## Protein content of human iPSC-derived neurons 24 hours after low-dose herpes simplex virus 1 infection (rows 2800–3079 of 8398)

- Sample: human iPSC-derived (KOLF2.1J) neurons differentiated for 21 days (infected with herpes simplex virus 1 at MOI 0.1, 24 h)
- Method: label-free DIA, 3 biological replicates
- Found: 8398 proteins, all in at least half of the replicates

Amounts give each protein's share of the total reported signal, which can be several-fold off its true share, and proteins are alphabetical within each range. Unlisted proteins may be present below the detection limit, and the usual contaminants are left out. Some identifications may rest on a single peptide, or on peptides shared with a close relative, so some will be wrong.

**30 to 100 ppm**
gene	protein name
ADAM10	Disintegrin and metalloproteinase domain-containing protein 10
AGAP1	Arf-GAP with GTPase, ANK repeat and PH domain-containing protein 1
ANK3	Ankyrin-3
ANKRD13A	Ankyrin repeat domain-containing protein 13A
AP3S2	AP-3 complex subunit sigma-2
APBA1/APBA2	Amyloid-beta A4 precursor protein-binding family A member 1
ARL15	ADP-ribosylation factor-like protein 15
ARMCX2	Armadillo repeat-containing X-linked protein 2
ASCC3	Activating signal cointegrator 1 complex subunit 3
ASPSCR1	Tether containing UBX domain for GLUT4
ATG7	Ubiquitin-like modifier-activating enzyme ATG7
ATXN3	Ataxin-3
AVL9	Late secretory pathway protein AVL9 homolog
BASP1	Brain acid soluble protein 1
BLVRB	Flavin reductase (NADPH)
BRIX1	Ribosome biogenesis protein BRX1 homolog
CADM1	Cell adhesion molecule 1
CAMLG	Guided entry of tail-anchored proteins factor CAMLG
CC2D1A	Coiled-coil and C2 domain-containing protein 1A
CD151	CD151 antigen
CDC16	Cell division cycle protein 16 homolog
CDC73	Parafibromin
CDK12	Cyclin-dependent kinase 12
CEBPZ	CCAAT/enhancer-binding protein zeta
CELF2	CUGBP Elav-like family member 2
CERS1	Ceramide synthase 1
CHAMP1	Chromosome alignment-maintaining phosphoprotein 1
CHD7	Chromodomain-helicase-DNA-binding protein 7
CHMP1B	Charged multivesicular body protein 1b
CIAPIN1	Anamorsin
CLTCL1	Clathrin heavy chain 2
CNPY2	Protein canopy homolog 2
COA7	Cytochrome c oxidase assembly factor 7
COASY	Bifunctional coenzyme A synthase
COPS8	COP9 signalosome complex subunit 8
COX20	Cytochrome c oxidase assembly protein COX20, mitochondrial
COX5A	Cytochrome c oxidase subunit 5A, mitochondrial
CPVL	Probable serine carboxypeptidase CPVL
CUL4A	Cullin-4A
CYRIA	CYFIP-related Rac1 interactor A
DDX50	ATP-dependent RNA helicase DDX50
DHRS4/DHRS4L1	Dehydrogenase/reductase SDR family member 4
DHX57	Putative ATP-dependent RNA helicase DHX57
DNAJC19	Mitochondrial import inner membrane translocase subunit TIM14
DOCK4	Dedicator of cytokinesis protein 4
DR1	Protein Dr1
DVL1	Segment polarity protein dishevelled homolog DVL-1
EIF4E2	Eukaryotic translation initiation factor 4E type 2
EMC6	ER membrane protein complex subunit 6
EPHB3	Ephrin type-B receptor 3
ERG28	Ergosterol biosynthetic protein 28 homolog
ERMP1	Endoplasmic reticulum metallopeptidase 1
EXD2	Exonuclease 3'-5' domain-containing protein 2
EXOG	Nuclease EXOG, mitochondrial
FAHD2A/FAHD2B	Oxaloacetate tautomerase FAHD2A, mitochondrial
FAM120B	Constitutive coactivator of peroxisome proliferator-activated receptor gamma
FAM3C	Protein FAM3C
FAM98A	Protein FAM98A
FBXO7	F-box only protein 7
FECH	Ferrochelatase, mitochondrial
FIP1L1	Pre-mRNA 3'-end-processing factor FIP1
FMC1	Protein FMC1 homolog
FOXRED1	FAD-dependent oxidoreductase domain-containing protein 1
GADD45GIP1	Large ribosomal subunit protein mL64
GCLC	Glutamate--cysteine ligase catalytic subunit
GEMIN5	Gem-associated protein 5
GFOD1	Glucose-fructose oxidoreductase domain-containing protein 1
GIPC1/GIPC3	PDZ domain-containing protein GIPC1
GMIP	GEM-interacting protein
GOLPH3	Golgi phosphoprotein 3
GPC6	Glypican-6
GPM6A	Neuronal membrane glycoprotein M6-a
HEXA	Beta-hexosaminidase subunit alpha
IAH1	Isoamyl acetate-hydrolyzing esterase 1 homolog
IFIT5	Interferon-induced protein with tetratricopeptide repeats 5
IGLON5	IgLON family member 5
ITPK1	Inositol-tetrakisphosphate 1-kinase
JMJD6	Bifunctional arginine demethylase and lysyl-hydroxylase JMJD6
KALRN	Kalirin
KHDRBS3	KH domain-containing, RNA-binding, signal transduction-associated protein 3
KLC4	Kinesin light chain 4
KLHL22	Kelch-like protein 22
KLHL42	Kelch-like protein 42
LAMTOR3	Ragulator complex protein LAMTOR3
LCLAT1	Lysocardiolipin acyltransferase 1
LEMD2	LEM domain-containing protein 2
LETMD1	LETM1 domain-containing protein 1
LPGAT1	Acyl-CoA:lysophosphatidylglycerol acyltransferase 1
LSM12	Protein LSM12
MAGED4	Melanoma-associated antigen D4
MAP2K7	Dual specificity mitogen-activated protein kinase kinase 7
METAP2	Methionine aminopeptidase 2
METTL14	N(6)-adenosine-methyltransferase non-catalytic subunit METTL14
MEX3B/MEX3C/MEX3D/…	RNA-binding protein MEX3B
MMAB	Corrinoid adenosyltransferase MMAB
MOB3A	MOB kinase activator 3A
MON2	Protein MON2 homolog
MORC2	ATPase MORC2
MROH1	Maestro heat-like repeat-containing protein family member 1
MRPS14	Small ribosomal subunit protein uS14m
MRPS25	Small ribosomal subunit protein mS25
MRRF	Ribosome-recycling factor, mitochondrial
MT-ND5	NADH-ubiquinone oxidoreductase chain 5
NAA25	N-alpha-acetyltransferase 25, NatB auxiliary subunit
NAA40	N-alpha-acetyltransferase 40
NDUFAF2	NADH dehydrogenase [ubiquinone] 1 alpha subcomplex assembly factor 2
NDUFV2	NADH dehydrogenase [ubiquinone] flavoprotein 2, mitochondrial
NGLY1	Peptide-N(4)-(N-acetyl-beta-glucosaminyl)asparagine amidase
NOP9	Nucleolar protein 9
NRBP2	Nuclear receptor-binding protein 2
NSA2	Ribosome biogenesis protein NSA2 homolog
NUCKS1	Nuclear ubiquitous casein and cyclin-dependent kinase substrate 1
NUP188	Nucleoporin NUP188
NUP43	Nucleoporin Nup43
PAK4	Serine/threonine-protein kinase PAK 4
PARD6B/PARD6G	Partitioning defective 6 homolog beta
PDCD11	Protein RRP5 homolog
PDCD2L	Programmed cell death protein 2-like
PHPT1	14 kDa phosphohistidine phosphatase
PIK3C2B	Phosphatidylinositol 4-phosphate 3-kinase C2 domain-containing subunit beta
PIP4K2C	Phosphatidylinositol 5-phosphate 4-kinase type-2 gamma
PLCL2	Inactive phospholipase C-like protein 2
PLPP6	Polyisoprenoid diphosphate/phosphate phosphohydrolase PLPP6
POGZ	Pogo transposable element with ZNF domain
POLR2E	DNA-directed RNA polymerases I, II, and III subunit RPABC1
POMGNT2	Protein O-linked-mannose beta-1,4-N-acetylglucosaminyltransferase 2
POMK	Protein O-mannose kinase
POTEI/POTEJ/POTEF/…	POTE ankyrin domain family member I
POU3F2	POU domain, class 3, transcription factor 2
PPP4C	Serine/threonine-protein phosphatase 4 catalytic subunit
PPP6R2	Serine/threonine-protein phosphatase 6 regulatory subunit 2
PPT1	Palmitoyl-protein thioesterase 1
PRRC2C	Protein PRRC2C
PRXL2B	Prostamide/prostaglandin F synthase
PTBP3/PTBP1	Polypyrimidine tract-binding protein 3
PTMS	Parathymosin
PTS	6-pyruvoyl tetrahydrobiopterin synthase
PUM1	Pumilio homolog 1
PWP1	Periodic tryptophan protein 1 homolog
PXN	Paxillin
PYCR2	Pyrroline-5-carboxylate reductase 2
QTRT1	Queuine tRNA-ribosyltransferase catalytic subunit 1
RABL3	Rab-like protein 3
RAE1	mRNA export factor RAE1
RAPGEF1	Rap guanine nucleotide exchange factor 1
RIPOR1	Rho family-interacting cell polarization regulator 1
RMDN1	Regulator of microtubule dynamics protein 1
RNF20	E3 ubiquitin-protein ligase BRE1A
ROCK2	Rho-associated protein kinase 2
RRP1B	Ribosomal RNA processing protein 1 homolog B
SCD	Stearoyl-CoA desaturase
SDF2	Stromal cell-derived factor 2
SEMA3D	Semaphorin-3D
SERPINB6/SERPINB8	Serpin B6
SH2B2	SH2B adapter protein 2
SH3BP4	SH3 domain-binding protein 4
SLC25A46	Mitochondrial outer membrane protein SLC25A46
SLC7A3	Cationic amino acid transporter 3
SLC9A6	Sodium/hydrogen exchanger 6
SMPD4	Sphingomyelin phosphodiesterase 4
SNX24/SNX22	Sorting nexin-24
SORCS2	VPS10 domain-containing receptor SorCS2
SPAG9	C-Jun-amino-terminal kinase-interacting protein 4
SPCS1	Signal peptidase complex subunit 1
STRN	Striatin
STX1A	Syntaxin-1A
SUPT4H1	Transcription elongation factor SPT4
SVOP	Synaptic vesicle 2-related protein
TAF15	TATA-binding protein-associated factor 2N
TBC1D17	TBC1 domain family member 17
TBL3	Transducin beta-like protein 3
TDRKH	Tudor and KH domain-containing protein
TECTA	Alpha-tectorin
TELO2	Telomere length regulation protein TEL2 homolog
TIGAR	Fructose-2,6-bisphosphatase TIGAR
TIMM23B/TIMM23	Mitochondrial import inner membrane translocase subunit Tim23B
TJP1	Tight junction protein 1
TMEM132E	Transmembrane protein 132E
TMEM245	Transmembrane protein 245
TMSB4X	Thymosin beta-4
TNIK	TRAF2 and NCK-interacting protein kinase
TOM1L2	TOM1-like protein 2
TP53I3	Quinone oxidoreductase PIG3
TPMT	Thiopurine S-methyltransferase
TPRKB	EKC/KEOPS complex subunit TPRKB
TSC2	Tuberin
TTC9C	Tetratricopeptide repeat protein 9C
TTYH3	Protein tweety homolog 3
TUSC2	Tumor suppressor candidate 2
TXNDC12	Thioredoxin domain-containing protein 12
UBP1	Upstream-binding protein 1
UBR1	E3 ubiquitin-protein ligase UBR1
UCHL3	Ubiquitin carboxyl-terminal hydrolase isozyme L3
ULK3	Serine/threonine-protein kinase ULK3
UNC13B	Protein unc-13 homolog B
USP12	Ubiquitin carboxyl-terminal hydrolase 12
USP32	Ubiquitin carboxyl-terminal hydrolase 32
VAV3	Guanine nucleotide exchange factor VAV3
VCAN	Versican core protein
VPS28	Vacuolar protein sorting-associated protein 28 homolog
VPS39	Vam6/Vps39-like protein
VPS50	Syndetin
WBP11	WW domain-binding protein 11
WDFY1	WD repeat and FYVE domain-containing protein 1
WDR13	WD repeat-containing protein 13
WDR20	WD repeat-containing protein 20
WDR26	WD repeat-containing protein 26
WDR36	WD repeat-containing protein 36
XAB2	Pre-mRNA-splicing factor SYF1
ZC3H7B	Zinc finger CCCH domain-containing protein 7B
ZFPL1	Zinc finger protein-like 1
ZNF326	DBIRD complex subunit ZNF326
ZNF579	Zinc finger protein 579
ZW10	Centromere/kinetochore protein zw10 homolog

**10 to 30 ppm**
gene	name	matched species
ABHD6	Monoacylglycerol lipase ABHD6	Homo sapiens
ADGRL2	Adhesion G protein-coupled receptor L2	Homo sapiens
AMER2	APC membrane recruitment protein 2	Homo sapiens
ARHGAP17	Rho GTPase-activating protein 17	Homo sapiens
ARHGEF18	Rho guanine nucleotide exchange factor 18	Homo sapiens
ARMC9	LisH domain-containing protein ARMC9	Homo sapiens
ATP6AP2	Renin receptor	Homo sapiens
BAG1	BAG family molecular chaperone regulator 1	Homo sapiens
BAIAP2	BAR/IMD domain-containing adapter protein 2	Homo sapiens
BAX	Apoptosis regulator BAX	Homo sapiens
CCDC88A	Girdin	Homo sapiens
CHERP	Calcium homeostasis endoplasmic reticulum protein	Homo sapiens
CLCN4	H(+)/Cl(-) exchange transporter 4	Homo sapiens
COA3	Cytochrome c oxidase assembly factor 3 homolog, mitochondrial	Homo sapiens
CPSF2	Cleavage and polyadenylation specificity factor subunit 2	Homo sapiens
CRBN	Protein cereblon	Homo sapiens
DDX47	Probable ATP-dependent RNA helicase DDX47	Homo sapiens
DUSP12	Dual specificity protein phosphatase 12	Homo sapiens
EBF3/EBF4/EBF1	Transcription factor COE3	Homo sapiens
EFR3B	Protein EFR3 homolog B	Homo sapiens
EMC8	ER membrane protein complex subunit 8	Homo sapiens
FABP6	Gastrotropin	Homo sapiens
FAM117B	Protein FAM117B	Homo sapiens
FBXL18	F-box/LRR-repeat protein 18	Homo sapiens
FBXO44	F-box only protein 44	Homo sapiens
FHIP2A	FHF complex subunit HOOK interacting protein 2A	Homo sapiens
FOCAD	Focadhesin	Homo sapiens
GBF1	Golgi-specific brefeldin A-resistance guanine nucleotide exchange factor 1	Homo sapiens
gC	Envelope glycoprotein C	Human herpesvirus 1
H2AC4/H2AC6/H2AC25	Histone H2A type 1-B/E	Homo sapiens
HK2	Hexokinase-2	Homo sapiens
KCTD12	BTB/POZ domain-containing protein KCTD12	Homo sapiens
KRR1	KRR1 small subunit processome component homolog	Homo sapiens
LIN7A	Protein lin-7 homolog A	Homo sapiens
LPCAT3	Lysophospholipid acyltransferase 5	Homo sapiens
LRRFIP2	Leucine-rich repeat flightless-interacting protein 2	Homo sapiens
LSM14A	Protein LSM14 homolog A	Homo sapiens
MDC1	Mediator of DNA damage checkpoint protein 1	Homo sapiens
MOB2	MOB kinase activator 2	Homo sapiens
NELFB	Negative elongation factor B	Homo sapiens
NOSIP	Nitric oxide synthase-interacting protein	Homo sapiens
NUDT19	Acyl-coenzyme A diphosphatase NUDT19	Homo sapiens
NUP37	Nucleoporin Nup37	Homo sapiens
PDCD10	Programmed cell death protein 10	Homo sapiens
PEX5L	PEX5-related protein	Homo sapiens
PICK1	PRKCA-binding protein	Homo sapiens
PLEKHA8	Pleckstrin homology domain-containing family A member 8	Homo sapiens
PPIL4	Peptidyl-prolyl cis-trans isomerase-like 4	Homo sapiens
PPT2	Lysosomal thioesterase PPT2	Homo sapiens
PRCP	Lysosomal Pro-X carboxypeptidase	Homo sapiens
QTRT2	Queuine tRNA-ribosyltransferase accessory subunit 2	Homo sapiens
RAI14	Ankycorbin	Homo sapiens
SART1	U4/U6.U5 tri-snRNP-associated protein 1	Homo sapiens
SEC23B	Protein transport protein Sec23B	Homo sapiens
SELENOI	Ethanolaminephosphotransferase 1	Homo sapiens
SERINC1	Serine incorporator 1	Homo sapiens
SETD3	Actin-histidine N-methyltransferase	Homo sapiens
SLC8A1	Sodium/calcium exchanger 1	Homo sapiens
SNW1	SNW domain-containing protein 1	Homo sapiens
SULF2	Extracellular sulfatase Sulf-2	Homo sapiens
TAOK2/TAOK1	Serine/threonine-protein kinase TAO2	Homo sapiens
TLE1/TLE4	Transducin-like enhancer protein 1	Homo sapiens
TRAPPC9	Trafficking protein particle complex subunit 9	Homo sapiens
TXLNA	Alpha-taxilin	Homo sapiens
WDR44	WD repeat-containing protein 44	Homo sapiens
WDR5	WD repeat-containing protein 5	Homo sapiens